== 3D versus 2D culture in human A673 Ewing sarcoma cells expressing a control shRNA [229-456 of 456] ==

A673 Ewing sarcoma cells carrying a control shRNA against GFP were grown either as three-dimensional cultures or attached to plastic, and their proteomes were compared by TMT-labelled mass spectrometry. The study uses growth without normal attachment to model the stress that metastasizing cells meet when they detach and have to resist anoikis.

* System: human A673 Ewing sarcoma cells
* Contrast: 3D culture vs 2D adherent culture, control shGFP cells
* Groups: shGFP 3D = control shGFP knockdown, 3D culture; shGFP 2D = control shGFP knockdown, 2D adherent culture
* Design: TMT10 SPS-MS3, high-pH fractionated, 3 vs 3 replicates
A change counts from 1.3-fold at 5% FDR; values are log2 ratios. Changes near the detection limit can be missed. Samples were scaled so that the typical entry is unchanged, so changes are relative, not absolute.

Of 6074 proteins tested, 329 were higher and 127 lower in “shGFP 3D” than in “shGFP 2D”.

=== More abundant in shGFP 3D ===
* TP53I11 (Tumor protein p53-inducible protein 11)	+0.5, 3/3 agree
* RNASET2 (Ribonuclease T2)	+0.5, 3/3 agree
* FCF1 (rRNA-processing protein FCF1 homolog)	+0.5, 3/3 agree
* FTH1 (Ferritin heavy chain)	+0.5, 3/3 agree
* SLC25A28 (Mitoferrin-2)	+0.5, 3/3 agree
* SNRPC (U1 small nuclear ribonucleoprotein C)	+0.5, 3/3 agree
* TMEM41B (Transmembrane protein 41B)	+0.5, 3/3 agree
* ABHD17B (Alpha/beta hydrolase domain-containing protein 17B)	+0.5, 3/3 agree
* SLC37A4 (Glucose-6-phosphate exchanger SLC37A4)	+0.5, 3/3 agree
* ZRANB2 (Zinc finger Ran-binding domain-containing protein 2)	+0.5, 3/3 agree
* COA4 (Cytochrome c oxidase assembly factor 4 homolog, mitochondrial)	+0.5, 3/3 agree
* TTYH3 (Protein tweety homolog 3)	+0.5, 3/3 agree
* RAB3D (Ras-related protein Rab-3D)	+0.5, 3/3 agree
* RBMX2 (RNA-binding motif protein, X-linked 2)	+0.5, 3/3 agree
* RAB8A (Ras-related protein Rab-8A)	+0.5, 3/3 agree
* MCAM (Cell surface glycoprotein MUC18)	+0.5, 3/3 agree
* RNF5 (E3 ubiquitin-protein ligase RNF5)	+0.5, 3/3 agree
* PVR (Poliovirus receptor)	+0.5, 3/3 agree
* PLSCR3 (Phospholipid scramblase 3)	+0.5, 3/3 agree
* RNF121 (E3 ubiquitin ligase RNF121)	+0.5, 3/3 agree
* PRPF38A (Pre-mRNA-splicing factor 38A)	+0.5, 3/3 agree
* SLC29A1 (Equilibrative nucleoside transporter 1)	+0.5, 3/3 agree
* DGAT1 (Diacylglycerol O-acyltransferase 1)	+0.5, 3/3 agree
* SLC38A5 (Sodium-coupled neutral amino acid transporter 5)	+0.5, 3/3 agree
* ATP5ME (ATP synthase F(0) complex subunit e, mitochondrial)	+0.5, 3/3 agree
* TMEM192 (Transmembrane protein 192)	+0.5, 3/3 agree
* LYRM7 (Complex III assembly factor LYRM7)	+0.5, 3/3 agree
* SLC5A6 (Sodium-dependent multivitamin transporter)	+0.5, 3/3 agree
* AKT1S1 (Proline-rich AKT1 substrate 1)	+0.5, 3/3 agree
* RAB39A (Ras-related protein Rab-39A)	+0.5, 3/3 agree
* GALNT13 (Polypeptide N-acetylgalactosaminyltransferase 13)	+0.5, 3/3 agree
* TM7SF3 (Transmembrane 7 superfamily member 3)	+0.5, 3/3 agree
* PGAP1 (GPI inositol-deacylase)	+0.5, 3/3 agree
* BRK1 (Protein BRICK1)	+0.5, 3/3 agree
* ENY2 (Transcription and mRNA export factor ENY2)	+0.5, 3/3 agree
* TMEM65 (Transmembrane protein 65)	+0.5, 3/3 agree
* LPCAT3 (Lysophospholipid acyltransferase 5)	+0.5, 3/3 agree
* SRI (Sorcin)	+0.5, 3/3 agree
* SRSF10 (Serine/arginine-rich splicing factor 10)	+0.5, 3/3 agree
* RPN2 (Dolichyl-diphosphooligosaccharide--protein glycosyltransferase subunit 2)	+0.5, 3/3 agree
* HSD17B11 (Estradiol 17-beta-dehydrogenase 11)	+0.5, 3/3 agree
* ARL1 (ADP-ribosylation factor-like protein 1)	+0.5, 3/3 agree
* FAM133B (Protein FAM133B)	+0.5, 3/3 agree
* CIAO2B (Cytosolic iron-sulfur assembly component 2B)	+0.5, 3/3 agree
* PSAP (Prosaposin)	+0.5, 3/3 agree
* BOD1 (Biorientation of chromosomes in cell division protein 1)	+0.5, 3/3 agree
* HM13 (Signal peptide peptidase)	+0.5, 3/3 agree
* DPY19L4 (Probable C-mannosyltransferase DPY19L4)	+0.5, 3/3 agree
* STEAP2 (Metalloreductase STEAP2)	+0.5, 3/3 agree
* F2R (Proteinase-activated receptor 1)	+0.5, 3/3 agree
* PRPF40A (Pre-mRNA-processing factor 40 homolog A)	+0.5, 3/3 agree
* RTN3 (Reticulon-3)	+0.5, 3/3 agree
* RTN4 (Reticulon-4)	+0.5, 3/3 agree
* SNAPIN (SNARE-associated protein Snapin)	+0.5, 3/3 agree
* NRSN2 (Neurensin-2)	+0.5, 3/3 agree
* ABCB7 (Iron-sulfur clusters transporter ABCB7, mitochondrial)	+0.5, 3/3 agree
* DYNLRB1 (Dynein light chain roadblock-type 1)	+0.5, 3/3 agree
* ABRACL (Costars family protein ABRACL)	+0.5, 3/3 agree
* EBP (3-beta-hydroxysteroid-Delta(8),Delta(7)-isomerase)	+0.5, 3/3 agree
* SREK1IP1 (Protein SREK1IP1)	+0.5, 3/3 agree
* SLC25A17 (Peroxisomal membrane protein PMP34)	+0.5, 3/3 agree
* ITGA5 (Integrin alpha-5)	+0.5, 3/3 agree
* ITPRIPL1 (Inositol 1,4,5-trisphosphate receptor-interacting protein-like 1)	+0.5, 3/3 agree
* CAVIN1 (Caveolae-associated protein 1)	+0.5, 3/3 agree
* HINT1 (Adenosine 5'-monophosphoramidase HINT1)	+0.5, 3/3 agree
* BCAP31 (B-cell receptor-associated protein 31)	+0.5, 3/3 agree
* KGD4 (Alpha-ketoglutarate dehydrogenase component 4)	+0.5, 3/3 agree
* SLC1A5 (Neutral amino acid transporter B(0))	+0.5, 3/3 agree
* RBBP6 (E3 ubiquitin-protein ligase RBBP6)	+0.5, 3/3 agree
* TSPAN6 (Tetraspanin-6)	+0.5, 3/3 agree
* ABCB8 (Mitochondrial potassium channel ATP-binding subunit)	+0.5, 3/3 agree
* MAGT1 (Dolichyl-diphosphooligosaccharide--protein glycosyltransferase subunit MAGT1)	+0.5, 3/3 agree
* SRSF5 (Serine/arginine-rich splicing factor 5)	+0.5, 3/3 agree
* POLR2J (DNA-directed RNA polymerase II subunit RPB11-a)	+0.5, 3/3 agree
* TMEM19 (Transmembrane protein 19)	+0.5, 3/3 agree
* TMUB2 (Transmembrane and ubiquitin-like domain-containing protein 2)	+0.5, 3/3 agree
* ZNRD2 (Protein ZNRD2)	+0.5, 3/3 agree
* RTN4RL2 (Reticulon-4 receptor-like 2)	+0.5, 3/3 agree
* IER3IP1 (Immediate early response 3-interacting protein 1)	+0.5, 3/3 agree
* VAMP3 (Vesicle-associated membrane protein 3)	+0.5, 3/3 agree
* MED28 (Mediator of RNA polymerase II transcription subunit 28)	+0.5, 3/3 agree
* STT3A (Dolichyl-diphosphooligosaccharide--protein glycosyltransferase subunit STT3A)	+0.5, 3/3 agree
* TMT1A (Thiol S-methyltransferase TMT1A)	+0.5, 3/3 agree
* LYPLA2 (Acyl-protein thioesterase 2)	+0.5, 3/3 agree
* ZCCHC17 (Zinc finger CCHC domain-containing protein 17)	+0.5, 3/3 agree
* ADIPOR1 (Adiponectin receptor protein 1)	+0.5, 3/3 agree
* MPV17L2 (Mpv17-like protein 2)	+0.4, 3/3 agree
* PTPRF (Receptor-type tyrosine-protein phosphatase F)	+0.4, 3/3 agree
* NPC1 (NPC intracellular cholesterol transporter 1)	+0.4, 3/3 agree
* SLC6A9 (Sodium- and chloride-dependent glycine transporter 1)	+0.4, 3/3 agree
* MSMO1 (Methylsterol monooxygenase 1)	+0.4, 3/3 agree
* TTYH2 (Protein tweety homolog 2)	+0.4, 3/3 agree
* MYCBP (c-Myc-binding protein)	+0.4, 3/3 agree
* TAP2 (Antigen peptide transporter 2)	+0.4, 3/3 agree
* ABCD3 (ATP-binding cassette sub-family D member 3)	+0.4, 3/3 agree
* CLK2 (Dual specificity protein kinase CLK2)	+0.4, 3/3 agree
* KDELR1 (ER lumen protein-retaining receptor 1)	+0.4, 3/3 agree
* ANO6 (Anoctamin-6)	+0.4, 3/3 agree
* PCDH10 (Protocadherin-10)	+0.4, 3/3 agree
* PTTG1IP (Pituitary tumor-transforming gene 1 protein-interacting protein)	+0.4, 3/3 agree
* ATP2B4 (Plasma membrane calcium-transporting ATPase 4)	+0.4, 3/3 agree
* ACIN1 (Apoptotic chromatin condensation inducer in the nucleus)	+0.4, 3/3 agree
* RAB34 (Ras-related protein Rab-34)	+0.4, 3/3 agree
* TXNIP (Thioredoxin-interacting protein)	+0.4, 3/3 agree
* SLC15A4 (Solute carrier family 15 member 4)	+0.4, 3/3 agree
* TMUB1 (Transmembrane and ubiquitin-like domain-containing protein 1)	+0.4, 3/3 agree
* REEP5 (Receptor expression-enhancing protein 5)	+0.4, 3/3 agree
* SLC19A2 (Thiamine transporter 1)	+0.4, 3/3 agree
* SQLE (Squalene monooxygenase)	+0.4, 3/3 agree
* RECQL5 (ATP-dependent DNA helicase Q5)	+0.4, 3/3 agree
* ELOVL1 (Very long chain fatty acid elongase 1)	+0.4, 3/3 agree
* RAB2A (Ras-related protein Rab-2A)	+0.4, 3/3 agree
* ARL6IP4 (ADP-ribosylation factor-like protein 6-interacting protein 4)	+0.4, 3/3 agree
* TMEM33 (Transmembrane protein 33)	+0.4, 3/3 agree
* RPE (Ribulose-phosphate 3-epimerase)	+0.4, 3/3 agree
* ADAM9 (Disintegrin and metalloproteinase domain-containing protein 9)	+0.4, 3/3 agree
* PAPPA (Pappalysin-1)	+0.4, 3/3 agree
* RPS21 (Small ribosomal subunit protein eS21)	+0.4, 3/3 agree
* C1orf50 (Uncharacterized protein C1orf50)	+0.4, 3/3 agree
* TAPT1 (Transmembrane anterior posterior transformation protein 1 homolog)	+0.4, 3/3 agree
* RAB35 (Ras-related protein Rab-35)	+0.4, 3/3 agree
* DHCR24 (Delta(24)-sterol reductase)	+0.4, 3/3 agree
* TAGLN2 (Transgelin-2)	+0.4, 3/3 agree
* TRHDE (Thyrotropin-releasing hormone-degrading ectoenzyme)	+0.4, 3/3 agree
* MCRIP1 (Mapk-regulated corepressor-interacting protein 1)	+0.4, 3/3 agree
* FDFT1 (Squalene synthase)	+0.4, 3/3 agree
* TMEM38B (Trimeric intracellular cation channel type B)	+0.4, 3/3 agree
* NRP2 (Neuropilin-2)	+0.4, 3/3 agree
* LSM4 (U6 snRNA-associated Sm-like protein LSm4)	+0.4, 3/3 agree
* CMC2 (COX assembly mitochondrial protein 2 homolog)	+0.4, 3/3 agree
* AMOT (Angiomotin)	+0.4, 3/3 agree
* RAB29 (Ras-related protein Rab-7L1)	+0.4, 3/3 agree
* ALG11 (GDP-Man:Man(3)GlcNAc(2)-PP-Dol alpha-1,2-mannosyltransferase)	+0.4, 3/3 agree
* RECK (Reversion-inducing cysteine-rich protein with Kazal motifs)	+0.4, 3/3 agree
* MRPS6 (Small ribosomal subunit protein bS6m)	+0.4, 3/3 agree
* RSPRY1 (RING finger and SPRY domain-containing protein 1)	+0.4, 3/3 agree
* SLC35F2 (Solute carrier family 35 member F2)	+0.4, 3/3 agree
* TMEM160 (Transmembrane protein 160)	+0.4, 3/3 agree
* BRD4 (Bromodomain-containing protein 4)	+0.4, 3/3 agree
* CLTCL1 (Clathrin heavy chain 2)	+0.4, 3/3 agree
* CLIP2 (CAP-Gly domain-containing linker protein 2)	+0.4, 3/3 agree
* CENPX (Centromere protein X)	+0.4, 3/3 agree
* LAMTOR5 (Ragulator complex protein LAMTOR5)	+0.4, 3/3 agree
* SMARCD2 (SWI/SNF-related matrix-associated actin-dependent regulator of chromatin subfamily D member 2)	+0.4, 3/3 agree
* ALG8 (Dolichyl pyrophosphate Glc1Man9GlcNAc2 alpha-1,3-glucosyltransferase)	+0.4, 3/3 agree
* COX10 (Protoheme IX farnesyltransferase, mitochondrial)	+0.4, 3/3 agree
* CIR1 (Corepressor interacting with RBPJ 1)	+0.4, 3/3 agree
* COX7C (Cytochrome c oxidase subunit 7C, mitochondrial)	+0.4, 3/3 agree
* PLSCR1 (Phospholipid scramblase 1)	+0.4, 3/3 agree
* SSRP1 (FACT complex subunit SSRP1)	+0.4, 3/3 agree
* TMEM97 (Sigma intracellular receptor 2)	+0.4, 3/3 agree
* SLC43A3 (Equilibrative nucleobase transporter 1)	+0.4, 3/3 agree
* DDX46 (Probable ATP-dependent RNA helicase DDX46)	+0.4, 3/3 agree
* LRRC8D (Volume-regulated anion channel subunit LRRC8D)	+0.4, 3/3 agree
* NRAP (Nebulin-related-anchoring protein)	+0.4, 3/3 agree
* DAD1 (Dolichyl-diphosphooligosaccharide--protein glycosyltransferase subunit DAD1)	+0.4, 3/3 agree
* TMEM106B (Transmembrane protein 106B)	+0.4, 3/3 agree
* ARF5 (ADP-ribosylation factor 5)	+0.4, 3/3 agree
* LSM7 (U6 snRNA-associated Sm-like protein LSm7)	+0.4, 3/3 agree
* PAWR (PRKC apoptosis WT1 regulator protein)	+0.4, 3/3 agree
* ABCA9 (ATP-binding cassette sub-family A member 9)	+0.4, 3/3 agree
* RAB8B (Ras-related protein Rab-8B)	+0.4, 3/3 agree
* RCE1 (CAAX prenyl protease 2)	+0.4, 3/3 agree
* VPS37B (Vacuolar protein sorting-associated protein 37B)	+0.4, 3/3 agree
* GOLT1B (Vesicle transport protein GOT1B)	+0.4, 3/3 agree
* GNA11 (Guanine nucleotide-binding protein subunit alpha-11)	+0.4, 3/3 agree
* ANO10 (Anoctamin-10)	+0.4, 3/3 agree
* CD82 (CD82 antigen)	+0.4, 3/3 agree
* CLK3 (Dual specificity protein kinase CLK3)	+0.4, 3/3 agree
* DPAGT1 (UDP-N-acetylglucosamine--dolichyl-phosphate N-acetylglucosaminephosphotransferase)	+0.4, 3/3 agree
* HERPUD1 (Homocysteine-responsive endoplasmic reticulum-resident ubiquitin-like domain member 1 protein)	+0.4, 3/3 agree
* FLVCR1 (Choline/ethanolamine transporter FLVCR1)	+0.4, 3/3 agree
* STX7 (Syntaxin-7)	+0.4, 3/3 agree
* NKAP (NF-kappa-B-activating protein)	+0.4, 3/3 agree
* RSRC2 (Arginine/serine-rich coiled-coil protein 2)	+0.4, 3/3 agree
* C18orf32 (UPF0729 protein C18orf32)	+0.4, 3/3 agree
* ABCC1 (Multidrug resistance-associated protein 1)	+0.4, 3/3 agree
* RAB5IF (GEL complex subunit OPTI)	+0.4, 3/3 agree
* LPCAT1 (Lysophosphatidylcholine acyltransferase 1)	+0.4, 3/3 agree
* SUMO3 (Small ubiquitin-related modifier 3)	+0.4, 3/3 agree
* TMEM50A (Transmembrane protein 50A)	+0.4, 3/3 agree
* SURF4 (Surfeit locus protein 4)	+0.4, 3/3 agree
* POLE4 (DNA polymerase epsilon subunit 4)	+0.4, 3/3 agree
* ZFAND6 (AN1-type zinc finger protein 6)	+0.4, 3/3 agree
* PIP4P1 (Type 1 phosphatidylinositol 4,5-bisphosphate 4-phosphatase)	+0.4, 3/3 agree
* ATP5PD (ATP synthase peripheral stalk subunit d, mitochondrial)	+0.4, 3/3 agree
* ARPP19 (cAMP-regulated phosphoprotein 19)	+0.4, 3/3 agree
* PREB (Guanine nucleotide-exchange factor SEC12)	+0.4, 3/3 agree
* RHOQ (Rho-related GTP-binding protein RhoQ)	+0.4, 3/3 agree
* MREG (Melanoregulin)	+0.4, 3/3 agree
* SRSF2 (Serine/arginine-rich splicing factor 2)	+0.4, 3/3 agree
* ULBP2 (UL16-binding protein 2)	+0.4, 3/3 agree
* PEX16 (Peroxisomal membrane protein PEX16)	+0.4, 3/3 agree
* CERS1 (Ceramide synthase 1)	+0.4, 3/3 agree
* REEP6 (Receptor expression-enhancing protein 6)	+0.4, 3/3 agree
* BCLAF1 (Bcl-2-associated transcription factor 1)	+0.4, 3/3 agree
* SLC16A1 (Monocarboxylate transporter 1)	+0.4, 3/3 agree
* SDC2 (Syndecan-2)	+0.4, 3/3 agree
* TUBAL3 (Tubulin alpha chain-like 3)	+0.4, 3/3 agree
* UBIAD1 (UbiA prenyltransferase domain-containing protein 1)	+0.4, 3/3 agree
* DHCR7 (7-dehydrocholesterol reductase)	+0.4, 3/3 agree
* TSPO (Translocator protein)	+0.4, 3/3 agree
* AK2 (Adenylate kinase 2, mitochondrial)	+0.4, 3/3 agree
* COA7 (Cytochrome c oxidase assembly factor 7)	+0.4, 3/3 agree
* ATP2B1 (Plasma membrane calcium-transporting ATPase 1)	+0.4, 3/3 agree
* CLCN5 (H(+)/Cl(-) exchange transporter 5)	+0.4, 3/3 agree
* MRPL53 (Large ribosomal subunit protein mL53)	+0.4, 3/3 agree
* ZC3H13 (Zinc finger CCCH domain-containing protein 13)	+0.4, 3/3 agree
* PRR3 (Proline-rich protein 3)	+0.4, 3/3 agree
* SV2A (Synaptic vesicle glycoprotein 2A)	+0.4, 3/3 agree
* CHCHD5 (Coiled-coil-helix-coiled-coil-helix domain-containing protein 5)	+0.4, 3/3 agree
* XPR1 (Solute carrier family 53 member 1)	+0.4, 3/3 agree
* IFITM3 (Interferon-induced transmembrane protein 3)	+0.4, 3/3 agree
* ATL1 (Atlastin-1)	+0.4, 3/3 agree
* HMGA1 (High mobility group protein HMG-I/HMG-Y)	+0.4, 3/3 agree

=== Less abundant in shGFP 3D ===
* SNX18 (Sorting nexin-18)	-0.4, 3/3 agree
* PITRM1 (Presequence protease, mitochondrial)	-0.4, 3/3 agree
* TGOLN2 (Trans-Golgi network integral membrane protein 2)	-0.4, 3/3 agree
* NDUFS3 (NADH dehydrogenase [ubiquinone] iron-sulfur protein 3, mitochondrial)	-0.4, 3/3 agree
* WARS1 (Tryptophan--tRNA ligase, cytoplasmic)	-0.4, 3/3 agree
* SNUPN (Snurportin-1)	-0.4, 3/3 agree
* STARD7 (StAR-related lipid transfer protein 7, mitochondrial)	-0.4, 3/3 agree
* PDCD6IP (Programmed cell death 6-interacting protein)	-0.4, 3/3 agree
* UBA2 (SUMO-activating enzyme subunit 2)	-0.4, 3/3 agree
* NPLOC4 (Nuclear protein localization protein 4 homolog)	-0.4, 3/3 agree
* POLA2 (DNA polymerase alpha subunit B)	-0.4, 3/3 agree
* NDUFS2 (NADH dehydrogenase [ubiquinone] iron-sulfur protein 2, mitochondrial)	-0.4, 3/3 agree
* MAPK1 (Mitogen-activated protein kinase 1)	-0.4, 3/3 agree